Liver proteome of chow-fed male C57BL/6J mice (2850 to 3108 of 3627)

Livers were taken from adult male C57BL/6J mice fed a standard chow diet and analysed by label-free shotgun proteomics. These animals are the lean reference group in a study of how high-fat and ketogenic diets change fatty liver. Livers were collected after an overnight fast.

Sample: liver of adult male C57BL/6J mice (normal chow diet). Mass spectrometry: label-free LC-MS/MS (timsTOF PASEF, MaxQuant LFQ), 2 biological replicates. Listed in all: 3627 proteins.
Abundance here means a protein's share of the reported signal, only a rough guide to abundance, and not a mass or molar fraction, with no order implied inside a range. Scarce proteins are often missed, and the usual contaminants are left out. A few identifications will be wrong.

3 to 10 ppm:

| gene | description |
| --- | --- |
| Abhd12 | Lysophosphatidylserine lipase ABHD12 |
| Abhd3 | Phospholipase ABHD3 |
| Abi1 | Abl interactor 1 |
| Ablim1 | Actin-binding LIM protein 1 |
| Ablim3 | Actin-binding LIM protein 3 |
| Acot9 | Acyl-coenzyme A thioesterase 9, mitochondrial |
| Adam10 | Disintegrin and metalloproteinase domain-containing protein 10 |
| Adpgk | ADP-dependent glucokinase |
| Agrn | Agrin |
| Alg10b | Dol-P-Glc:Glc(2)Man(9)GlcNAc(2)-PP-Dol alpha-1,2-glucosyltransferase |
| Amy1 | Alpha-amylase 1 |
| Arfgap1 | ADP-ribosylation factor GTPase-activating protein 1 |
| Arfgef2 | Brefeldin A-inhibited guanine nucleotide-exchange protein 2 |
| Arih2 | E3 ubiquitin-protein ligase ARIH2 |
| Arrb1 | Beta-arrestin-1 |
| Arsa | Arylsulfatase A |
| Asrgl1 | Isoaspartyl peptidase/L-asparaginase |
| Atp6v1c1 | V-type proton ATPase subunit C 1 |
| Babam1 | BRISC and BRCA1-A complex member 1 |
| Bag5 | BAG family molecular chaperone regulator 5 |
| Banf1 | Barrier-to-autointegration factor |
| Bst2 | Bone marrow stromal antigen 2 |
| C1rl | Complement C1r subcomponent-like protein |
| C2cd2l | Phospholipid transfer protein C2CD2L |
| Cab39l | Calcium-binding protein 39-like |
| Capg | Macrophage-capping protein |
| Cd163 | Scavenger receptor cysteine-rich type 1 protein M130 |
| Cdc123 | Translation initiation factor eIF2 assembly protein |
| Cdk5 | Cyclin-dependent kinase 5 |
| Cert1 | Ceramide transfer protein |
| Chchd1 | Small ribosomal subunit protein mS37 |
| Ckap5 | Cytoskeleton-associated protein 5 |
| Clec4g | C-type lectin domain family 4 member G |
| Cnp | 2',3'-cyclic-nucleotide 3'-phosphodiesterase |
| Cnpy4 | Protein canopy homolog 4 |
| Cog7 | Conserved oligomeric Golgi complex subunit 7 |
| Col4a2 | Collagen alpha-2(IV) chain |
| Commd10 | COMM domain-containing protein 10 |
| Commd9 | COMM domain-containing protein 9 |
| Copz2 | Coatomer subunit zeta-2 |
| Cpn1 | Carboxypeptidase N catalytic chain |
| Cpsf2 | Cleavage and polyadenylation specificity factor subunit 2 |
| Cpsf7 | Cleavage and polyadenylation specificity factor subunit 7 |
| Cryzl1 | Quinone oxidoreductase-like protein 1 |
| Ctbs | Di-N-acetylchitobiase |
| Cyp20a1 | Cytochrome P450 20A1 |
| Cyp7a1 | Cytochrome P450 7A1 |
| Dcun1d1 | DCN1-like protein 1 |
| Dennd10 | DENN domain-containing protein 10 |
| Dennd5b | DENN domain-containing protein 5B |
| Dguok | Deoxyguanosine kinase, mitochondrial |
| Dip2b | Disco-interacting protein 2 homolog B |
| Dis3 | Exosome complex exonuclease RRP44 |
| Dlg3 | Disks large homolog 3 |
| Dnajc19 | Mitochondrial import inner membrane translocase subunit TIM14 |
| Dnph1 | 5-hydroxymethyl-dUMP N-hydrolase |
| Dpm3 | Dolichol-phosphate mannosyltransferase subunit 3 |
| Dpy19l1 | Protein C-mannosyl-transferase DPY19L1 |
| Dtd1 | D-aminoacyl-tRNA deacylase 1 |
| Dtx3l | E3 ubiquitin-protein ligase DTX3L |
| Dtymk | Thymidylate kinase |
| Dusp23 | Dual specificity protein phosphatase 23 |
| Dynlrb1 | Dynein light chain roadblock-type 1 |
| Edf1 | Endothelial differentiation-related factor 1 |
| Eef1e1 | Eukaryotic translation elongation factor 1 epsilon-1 |
| Eipr1 | EARP and GARP complex-interacting protein 1 |
| Eng | Endoglin |
| Ergic3 | Endoplasmic reticulum-Golgi intermediate compartment protein 3 |
| Esrp2 | Epithelial splicing regulatory protein 2 |
| F10 | Coagulation factor X |
| Fars2 | Phenylalanine--tRNA ligase, mitochondrial |
| Fcsk | L-fucose kinase |
| Fkbp11 | Peptidyl-prolyl cis-trans isomerase FKBP11 |
| Fuom | Fucose mutarotase |
| Ganc | Neutral alpha-glucosidase C |
| Gcc2 | GRIP and coiled-coil domain-containing protein 2 |
| Gid8 | Glucose-induced degradation protein 8 homolog |
| Gigyf2 | GRB10-interacting GYF protein 2 |
| Gla | Alpha-galactosidase A |
| Gltpd2 | Glycolipid transfer protein domain-containing protein 2 |
| Gnaq | Guanine nucleotide-binding protein G(q) subunit alpha |
| Grb14 | Growth factor receptor-bound protein 14 |
| Grcc10 | Protein C10 |
| Gripap1 | GRIP1-associated protein 1 |
| Hars2 | Histidine--tRNA ligase, mitochondrial |
| Hccs | Holocytochrome c-type synthase |
| Hmgb2 | High mobility group protein B2 |
| Hmgb3 | High mobility group protein B3 |
| Hspa14 | Heat shock 70 kDa protein 14 |
| Htatsf1 | 17S U2 SnRNP complex component HTATSF1 |
| Ifi211 | Interferon-activable protein 211 |
| Ifi30 | Gamma-interferon-inducible lysosomal thiol reductase |
| Ilkap | Integrin-linked kinase-associated serine/threonine phosphatase 2C |
| Ipo4 | Importin-4 |
| Isyna1 | Inositol-3-phosphate synthase 1 |
| Itgav | Integrin alpha-V |
| Itgb2 | Integrin beta-2 |
| Itm2b | Integral membrane protein 2B |
| Jagn1 | Protein jagunal homolog 1 |
| Jak1 | Tyrosine-protein kinase JAK1 |
| Lancl2 | LanC-like protein 2 |
| Lcat | Phosphatidylcholine-sterol acyltransferase |
| Lgals3 | Galectin-3 |
| Lgalsl | Galectin-related protein |
| Lias | Lipoyl synthase, mitochondrial |
| Lin7c | Protein lin-7 homolog C |
| Lipe | Hormone-sensitive lipase |
| Lipt1 | Lipoyl amidotransferase LIPT1, mitochondrial |
| Llgl2 | LLGL scribble cell polarity complex component 2 |
| Lpgat1 | Acyl-CoA:lysophosphatidylglycerol acyltransferase 1 |
| Lsm3 | U6 snRNA-associated Sm-like protein LSm3 |
| Mapre2 | Microtubule-associated protein RP/EB family member 2 |
| Mbnl2/Mbnl1 | Muscleblind-like protein 2 |
| Mcrip2 | MAPK regulated corepressor interacting protein 2 |
| Mesd | LRP chaperone MESD |
| Mif4gd | MIF4G domain-containing protein |
| Mindy3 | Ubiquitin carboxyl-terminal hydrolase MINDY-3 |
| Mlx | Max-like protein X |
| Mmgt1 | ER membrane protein complex subunit 5 |
| Mon2 | Protein MON2 homolog |
| Mrpl10 | Large ribosomal subunit protein uL10m |
| Mrpl24 | Large ribosomal subunit protein uL24m |
| Mrpl3 | Large ribosomal subunit protein uL3m |
| Mrpl40 | Large ribosomal subunit protein mL40 |
| Mrpl41 | Large ribosomal subunit protein mL41 |
| Mrpl45 | Large ribosomal subunit protein mL45 |
| Mrpl47 | Large ribosomal subunit protein uL29m |
| Mrpl54 | Large ribosomal subunit protein mL54 |
| Mtch1 | Mitochondrial carrier homolog 1 |
| Mtm1 | Myotubularin |
| Naaa | N-acylethanolamine-hydrolyzing acid amidase |
| Nanp | N-acylneuraminate-9-phosphatase |
| Napsa | Napsin-A |
| Nars2 | Asparaginyl-tRNA synthetase |
| Neu1 | Sialidase-1 |
| Nhsl3 | NHS-like protein 3 |
| Nid1 | Nidogen-1 |
| Nid2 | Nidogen-2 |
| Nmt2 | Glycylpeptide N-tetradecanoyltransferase 2 |
| Nnmt | Nicotinamide N-methyltransferase |
| Nt5e | 5'-nucleotidase |
| Nudt9 | ADP-ribose pyrophosphatase, mitochondrial |
| Nufip2 | FMR1-interacting protein NUFIP2 |
| Nup50 | Nuclear pore complex protein Nup50 |
| Nup62 | Nuclear pore glycoprotein p62 |
| Ogfr | Opioid growth factor receptor |
| Osbpl9 | Oxysterol-binding protein-related protein 9 |
| Otulin | Ubiquitin thioesterase otulin |
| P01643 | Ig kappa chain V-V region MOPC 173 |
| Pafah1b3 | Platelet-activating factor acetylhydrolase IB subunit alpha1 |
| Paip1 | Polyadenylate-binding protein-interacting protein 1 |
| Pak1ip1 | p21-activated protein kinase-interacting protein 1 |
| Pfdn6 | Prefoldin subunit 6 |
| Pgap1 | GPI inositol-deacylase |
| Phykpl | 5-phosphohydroxy-L-lysine phospho-lyase |
| Pisd | Phosphatidylserine decarboxylase proenzyme, mitochondrial |
| Plcg1 | 1-phosphatidylinositol 4,5-bisphosphate phosphodiesterase gamma-1 |
| Ppil1 | Peptidyl-prolyl cis-trans isomerase-like 1 |
| Ppme1 | Protein phosphatase methylesterase 1 |
| Ppp1r12a | Protein phosphatase 1 regulatory subunit 12A |
| Ppp1r8 | Nuclear inhibitor of protein phosphatase 1 |
| Ppp4r2 | Serine/threonine-protein phosphatase 4 regulatory subunit 2 |
| Proc | Vitamin K-dependent protein C |
| Prox1 | Prospero homeobox protein 1 |
| Prpf31 | U4/U6 small nuclear ribonucleoprotein Prp31 |
| Prpsap2 | Phosphoribosyl pyrophosphate synthase-associated protein 2 |
| Prrc2c | Protein PRRC2C |
| Prune1 | Exopolyphosphatase PRUNE1 |
| Psmb10 | Proteasome subunit beta type-10 |
| Ptgr1 | Prostaglandin reductase 1 |
| Ptk2 | Focal adhesion kinase 1 |
| Ptp4a2/Ptp4a1 | Protein tyrosine phosphatase type IVA 2 |
| Rab3gap1 | Rab3 GTPase-activating protein catalytic subunit |
| Rab3gap2 | Rab3 GTPase-activating protein non-catalytic subunit |
| Rabep1 | Rab GTPase-binding effector protein 1 |
| Rabgap1 | Rab GTPase-activating protein 1 |
| Ralb | Ras-related protein Ral-B |
| Ranbp10 | Ran-binding protein 10 |
| Rap1b | Ras-related protein Rap-1b |
| Rap2c | Ras-related protein Rap-2c |
| Rasip1 | Ras-interacting protein 1 |
| Rbm10 | RNA-binding protein 10 |
| Rbm26 | RNA-binding protein 26 |
| Rbm42 | RNA-binding protein 42 |
| Rcc2 | Protein RCC2 |
| Rcn1 | Reticulocalbin-1 |
| Rcn2 | Reticulocalbin-2 |
| Rdh10 | Retinol dehydrogenase 10 |
| Retreg3 | Reticulophagy regulator 3 |
| Rock1 | Rho-associated protein kinase 1 |
| Rpl22l1 | Ribosomal protein eL22-like 1 |
| Rufy1 | RUN and FYVE domain-containing protein 1 |
| S100a1 | Protein S100-A1 |
| Scfd2 | Sec1 family domain-containing protein 2 |
| Sco1 | Protein SCO1 homolog, mitochondrial |
| Scyl1 | N-terminal kinase-like protein |
| Sdhaf2 | Succinate dehydrogenase assembly factor 2, mitochondrial |
| Sdr39u1 | Epimerase family protein SDR39U1 |
| Sdr42e1 | Short-chain dehydrogenase/reductase family 42E member 1 |
| Sec11a | Signal peptidase complex catalytic subunit SEC11A |
| Selenos | Selenoprotein S |
| Serpina6 | Corticosteroid-binding globulin |
| Sh3gl1 | Endophilin-A2 |
| Sh3glb1 | Endophilin-B1 |
| Sh3glb2 | Endophilin-B2 |
| Slc16a10 | Monocarboxylate transporter 10 |
| Slc25a32 | Solute carrier family 25 member 32 |
| Smarca2 | SWI/SNF-related matrix-associated actin-dependent regulator of chromatin subfamily A member 2 |
| Smarca5 | SWI/SNF-related matrix-associated actin-dependent regulator of chromatin subfamily A member 5 |
| Smyd5 | Protein-lysine N-trimethyltransferase SMYD5 |
| Snapin | SNARE-associated protein Snapin |
| Snca | Alpha-synuclein |
| Snf8 | Vacuolar-sorting protein SNF8 |
| Snx7 | Sorting nexin-7 |
| Srsf9 | Serine/arginine-rich splicing factor 9 |
| Ssbp1 | Single-stranded DNA-binding protein, mitochondrial |
| Steap3 | Metalloreductase STEAP3 |
| Strn3 | Striatin-3 |
| Stub1 | E3 ubiquitin-protein ligase CHIP |
| Sun2 | SUN domain-containing protein 2 |
| Tars2 | Threonine--tRNA ligase, mitochondrial |
| Tbl1xr1 | F-box-like/WD repeat-containing protein TBL1XR1 |
| Tefm | Transcription elongation factor, mitochondrial |
| Tfip11 | Tuftelin-interacting protein 11 |
| Tgfbi | Transforming growth factor-beta-induced protein ig-h3 |
| Tiprl | TIP41-like protein |
| Tjp3 | Tight junction protein ZO-3 |
| Tm6sf2 | Transmembrane 6 superfamily member 2 |
| Tm9sf1 | Transmembrane 9 superfamily member 1 |
| Tmem160 | Transmembrane protein 160 |
| Tmem43 | Transmembrane protein 43 |
| Tomm34 | Mitochondrial import receptor subunit TOM34 |
| Tor1a | Torsin-1A |
| Tp53rkb | EKC/KEOPS complex subunit Tp53rkb |
| Tradd | Tumor necrosis factor receptor type 1-associated DEATH domain protein |
| Trim14 | Tripartite motif-containing protein 14 |
| Trim56 | E3 ubiquitin-protein ligase TRIM56 |
| Triobp | TRIO and F-actin-binding protein |
| Tsg101 | Tumor susceptibility gene 101 protein |
| Tstd3 | Thiosulfate sulfurtransferase/rhodanese-like domain-containing protein 3 |
| Txlna | Alpha-taxilin |
| Uap1l1 | UDP-N-acetylhexosamine pyrophosphorylase-like protein 1 |
| Ube2z | Ubiquitin-conjugating enzyme E2 Z |
| Uros | Uroporphyrinogen-III synthase |
| Usp16 | Ubiquitin carboxyl-terminal hydrolase 16 |
| Usp19 | Ubiquitin carboxyl-terminal hydrolase 19 |
| Utp18 | U3 small nucleolar RNA-associated protein 18 homolog |
| Vps16 | Vacuolar protein sorting-associated protein 16 homolog |
| Washc4 | WASH complex subunit 4 |
| Wipi2 | WD repeat domain phosphoinositide-interacting protein 2 |
| Xab2 | Pre-mRNA-splicing factor SYF1 |
| Xrn2 | 5'-3' exoribonuclease 2 |
| Yap1 | Transcriptional coactivator YAP1 |
| Zc3h18 | Zinc finger CCCH domain-containing protein 18 |
| Zhx3 | Zinc fingers and homeoboxes protein 3 |
| Znf638 | Zinc finger protein 638 |
| Znfx1 | NFX1-type zinc finger-containing protein 1 |
| Zng1 | Zinc-regulated GTPase metalloprotein activator 1 |
| Znrd2 | Protein ZNRD2 |